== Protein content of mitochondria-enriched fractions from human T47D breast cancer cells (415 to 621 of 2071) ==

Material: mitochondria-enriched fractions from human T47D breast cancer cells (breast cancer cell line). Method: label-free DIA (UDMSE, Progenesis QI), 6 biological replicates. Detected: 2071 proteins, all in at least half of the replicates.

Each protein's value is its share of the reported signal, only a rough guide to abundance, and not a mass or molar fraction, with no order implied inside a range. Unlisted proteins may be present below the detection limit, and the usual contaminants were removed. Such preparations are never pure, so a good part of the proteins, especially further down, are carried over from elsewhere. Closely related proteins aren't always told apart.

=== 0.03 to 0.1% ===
* ACAA1: usual location: peroxisome
* ADAR: usual location: cytoplasm and nucleus
* AK4: usual location: mitochondrion
* AP2B1: usual location: cell membrane and membrane
* CCDC174: usual location: nucleus
* CD9: usual location: cell membrane and membrane
* CDH2: usual location: cell membrane and sarcolemma
* CEP250: usual location: cytoplasm and perinuclear region
* CPS1: usual location: mitochondrion and nucleus
* DDX5: usual location: nucleus and nucleolus
* EIF4G1: usual location: cytoplasm and nucleus
* EPN1: usual location: cytoplasm and cell membrane
* F11R: usual location: cell junction and tight junction
* FAM135A
* FGD4: usual location: cytoplasm and cytoskeleton
* GREB1L: usual location: membrane
* KIF13B: usual location: cytoplasm and cytoskeleton
* KPNA2: usual location: cytoplasm and nucleus
* LIMA1: usual location: cytoplasm and cell junction
* MKI67: usual location: chromosome and nucleus
* MTCL2: usual location: cytoplasm and cytoskeleton
* NUP133: usual location: nucleus and nuclear pore complex
* NYNRIN: usual location: membrane
* OAT: usual location: mitochondrion
* PASD1: usual location: nucleus
* PCCB: usual location: mitochondrion
* POR: usual location: endoplasmic reticulum
* PPIA/PPIAL4A: usual location: cytoplasm and secreted
* RPS13: usual location: cytoplasm and nucleus
* RPS14: usual location: cytoplasm and nucleus
* SEPTIN11: usual location: cytoplasm and cytoskeleton
* SF3B2: usual location: nucleus
* SPANXD/SPANXC: usual location: cytoplasm and nucleus
* TMX1: usual location: endoplasmic reticulum and mitochondrion
* TRPM1: usual location: cell membrane and endoplasmic reticulum
* VCL: usual location: cell membrane and cell junction
* WDFY3: usual location: nucleus and cytoplasm
* YWHAZ: usual location: cytoplasm and melanosome

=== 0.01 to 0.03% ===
* A2ML1: usual location: secreted
* ACADM: usual location: mitochondrion
* ACTR3B/ACTR3C: usual location: cytoplasm and cytoskeleton
* ADCY10: usual location: cell membrane and cytoplasm
* AFG3L2: usual location: mitochondrion
* AK2: usual location: mitochondrion
* AKAP13: usual location: cytoplasm and cytosol
* ANKAR: usual location: membrane
* ANKRD30B
* ANKRD36B
* ANKRD6
* ANPEP: usual location: cell membrane
* AP1B1: usual location: Golgi and cytoplasmic vesicle
* ARHGEF28: usual location: cytoplasm and cell membrane
* ATM: usual location: nucleus and cytoplasmic vesicle
* ATP1A1: usual location: cell membrane and basolateral cell membrane
* BCLAF1: usual location: cytoplasm and nucleus
* BRCA2: usual location: nucleus and cytoplasm
* BZW2: usual location: cytoplasm
* CARMIL1: usual location: cytoplasm and cytoskeleton
* CAT: usual location: peroxisome
* CAV1/CAV3: usual location: Golgi and cell membrane
* CCDC73
* CCT2: usual location: cytoplasm
* CD44: usual location: cell membrane and cell projection
* CDH4: usual location: cell membrane
* CEP152: usual location: cytoplasm and cytoskeleton
* CEP192: usual location: cytoplasm and cytoskeleton
* CHD5: usual location: nucleus and chromosome
* CISD1: usual location: mitochondrion
* COL17A1: usual location: cell junction and hemidesmosome
* COPB1: usual location: cytoplasm and Golgi
* CTNND1: usual location: cell junction and adherens junction
* CTSZ: usual location: lysosome
* DCDC1: usual location: midbody and midbody ring
* DDOST: usual location: endoplasmic reticulum
* DECR1: usual location: mitochondrion
* DHX8: usual location: nucleus
* DNAH5: usual location: cytoplasm and cytoskeleton
* DNAH7: usual location: cytoplasm and cytoskeleton
* DNMT3A: usual location: nucleus and chromosome
* E2F7: usual location: nucleus
* EDRF1: usual location: nucleus
* EIF2AK3: usual location: endoplasmic reticulum
* EIF4A1: usual location: cytoplasm and perinuclear region
* EIF5AL1: usual location: cytoplasm and nucleus
* ENOX1: usual location: cell membrane and secreted
* EPHX1: usual location: microsome membrane and endoplasmic reticulum
* EPPK1: usual location: cytoplasm and cytoskeleton
* EPRS1: usual location: cytoplasm and cytosol
* ERMP1: usual location: endoplasmic reticulum
* FKBP10: usual location: endoplasmic reticulum
* FKBP4: usual location: cytoplasm and cytosol
* FRMD4A: usual location: cytoplasm and cytoskeleton
* FUS: usual location: nucleus
* GCFC2: usual location: nucleus and nucleoplasm
* GFM1: usual location: mitochondrion
* GRIN2B: usual location: cell membrane and postsynaptic cell membrane
* HDAC2/HDAC1: usual location: nucleus and cytoplasm
* HIVEP1: usual location: nucleus and cytoplasm
* HSPA1L
* HSPA6/HSPA7
* IARS1: usual location: cytoplasm and cytosol
* KALRN: usual location: cytoplasm and cytoskeleton
* KANK1: usual location: cytoplasm and cell cortex
* KDM3A: usual location: cytoplasm and nucleus
* KIF3B: usual location: cytoplasm and cytoskeleton
* LCT: usual location: apical cell membrane
* LDHA: usual location: cytoplasm
* LPIN1: usual location: cytoplasm and cytosol
* LRRC40
* MAP7D2: usual location: cytoplasm and cytoskeleton
* MAST1: usual location: cell membrane and cytoplasm
* MAST4: usual location: cytoplasm
* MCM8: usual location: nucleus and chromosome
* MCRS1: usual location: nucleus and nucleolus
* MCTP2: usual location: membrane
* MDH1: usual location: cytoplasm and cytosol
* MMAB: usual location: mitochondrion
* MROH1: usual location: lysosome
* MROH2A
* MROH2B: usual location: cytoplasm and cytoplasmic vesicle
* MRPL13: usual location: mitochondrion
* MRPS25: usual location: mitochondrion
* MRPS31: usual location: mitochondrion
* MRRF: usual location: mitochondrion
* MYL6
* MYO1F
* NCAM2: usual location: cell membrane
* NCAPG2: usual location: nucleus
* NDC80: usual location: nucleus and chromosome
* NDUFA4: usual location: mitochondrion
* NIBAN2: usual location: cytoplasm and cytosol
* NOTCH3: usual location: cell membrane and nucleus
* NRDC: usual location: mitochondrion and cell projection
* NSDHL: usual location: endoplasmic reticulum and lipid droplet
* PARP9: usual location: cytoplasm and cytosol
* PCLO: usual location: presynaptic active zone
* PDCD6IP: usual location: cytoplasm and cytosol
* PDHA2: usual location: mitochondrion
* PDS5B: usual location: nucleus
* PEAK1: usual location: cytoplasm and cytoskeleton
* PGRMC2: usual location: membrane and nucleus
* PHKA1: usual location: cell membrane
* PKD1L2: usual location: membrane
* PLCB1: usual location: nucleus and cytoplasm
* PLCG1: usual location: cell projection and lamellipodium
* PLCH1: usual location: cytoplasm and membrane
* PMPCA: usual location: mitochondrion
* POLR1A: usual location: nucleus and nucleolus
* POLR2A: usual location: nucleus and cytoplasm
* POTEE
* PPIF: usual location: mitochondrion
* PPL: usual location: cell junction and desmosome
* PTPRM: usual location: cell membrane
* RBM25: usual location: nucleus and cytoplasm
* REEP5: usual location: endoplasmic reticulum and sarcoplasmic reticulum membrane
* RMDN1: usual location: cytoplasm and cytoskeleton
* RPL10: usual location: cytoplasm
* RPL31: usual location: cytoplasm
* RPS12: usual location: cytoplasm and nucleus
* RPS28: usual location: cytoplasm and cytosol
* RPS4Y2
* RPS7: usual location: cytoplasm and cytoskeleton
* RTN3: usual location: endoplasmic reticulum and Golgi
* RYR3: usual location: sarcoplasmic reticulum membrane
* SAMD9: usual location: cytoplasm
* SCAMP3: usual location: membrane
* SCYL1: usual location: cytoplasm and cytoskeleton
* SEC22B: usual location: endoplasmic reticulum and Golgi
* SFXN2: usual location: mitochondrion
* SFXN3: usual location: mitochondrion
* SH3TC2
* SLC16A1: usual location: cell membrane and basolateral cell membrane
* SLC25A24: usual location: mitochondrion
* SLC2A1: usual location: cell membrane and melanosome
* SMARCA1: usual location: nucleus and chromosome
* SMC3: usual location: nucleus and chromosome
* SPAG17: usual location: cytoplasm and cytoskeleton
* SPCS2: usual location: endoplasmic reticulum
* SPTBN5: usual location: cytoplasm and cytoskeleton
* SRRM4: usual location: nucleus
* SRSF1: usual location: cytoplasm and nucleus
* SSH2: usual location: cytoplasm and cytoskeleton
* STARD10: usual location: cell projection and cilium
* STT3B: usual location: endoplasmic reticulum
* SYNE1: usual location: nucleus and cytoplasm
* SYNE2: usual location: nucleus and sarcoplasmic reticulum membrane
* SYNJ1: usual location: cytoplasm and perinuclear region
* SYNJ2: usual location: cytoplasm and cell membrane
* TAF1: usual location: nucleus
* TBR1: usual location: nucleus
* TBRG4: usual location: mitochondrion
* TDRD7: usual location: cytoplasm
* TENM2: usual location: cell membrane and presynaptic cell membrane
* TFAM: usual location: mitochondrion
* TIAM2: usual location: cytoplasm and cell projection
* TMED4: usual location: endoplasmic reticulum
* TNRC18
* TNRC6A: usual location: cytoplasm and p-body
* TRAF3IP3: usual location: cell membrane and Golgi
* TTC21A
* TTC21B: usual location: cytoplasm and cytoskeleton
* UBA1: usual location: cytoplasm and mitochondrion
* UTP20: usual location: nucleus and nucleolus
* VDAC3: usual location: mitochondrion and membrane
* YARS2: usual location: mitochondrion
* ZNF462: usual location: nucleus
* ZZZ3: usual location: nucleus